# Bacillus subtilis nadD (Nicotinate-nucleotide adenylyltransferase) [P54455]

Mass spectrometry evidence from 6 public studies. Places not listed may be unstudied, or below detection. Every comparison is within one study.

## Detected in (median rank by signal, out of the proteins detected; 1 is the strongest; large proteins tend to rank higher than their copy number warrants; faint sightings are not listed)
- spores and germinating cells | #780 of 1500 (1 study)
- cultured cells | #860 of 1800 (4 studies, 830 to 880)
- pellicle biofilm | #1700 of 2500 (1 study)

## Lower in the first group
- 3% ethanol (60 min) vs untreated, in stressosome deletion strain — Bacillus subtilis PY79 cells with clean deletion of rsbRA-rsbS and all other stressosome components — 1.6-fold (n=3)
- 60 min at 54 °C vs before heat shock, wild type — Bacillus subtilis cultures grown in LB medium at 37 °C — 4.3-fold (n=3)
- 20 h vs 8 h of biofilm growth — pellicle biofilm of Bacillus subtilis NCIB 3610 — 1.6-fold (n=3)
- 32 h vs 8 h of biofilm growth — pellicle biofilm of Bacillus subtilis NCIB 3610 — 1.8-fold (n=3)